X-prolyl aminopeptidase 2 (FTN_1074) in Francisella tularensis [A0Q6U6]

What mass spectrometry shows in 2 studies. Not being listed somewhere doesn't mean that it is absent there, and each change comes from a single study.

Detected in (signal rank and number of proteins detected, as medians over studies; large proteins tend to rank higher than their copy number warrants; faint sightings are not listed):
* cultured cells; #180 of 1300 (1 study)

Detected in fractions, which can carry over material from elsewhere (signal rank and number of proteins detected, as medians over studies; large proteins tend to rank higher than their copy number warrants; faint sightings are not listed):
* cultured cells, membranes; #180 of 1100 (1 study)

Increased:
* lpxD1 null mutant vs wild type, both at 18 °C — membrane-enriched fraction of Francisella tularensis subsp. novicida U112 cultures — 2.3x (n=3)
* lpxD1 null mutant vs wild type, both at 21 °C — membrane-enriched fraction of Francisella tularensis subsp. novicida U112 cultures — 1.7x (n=3)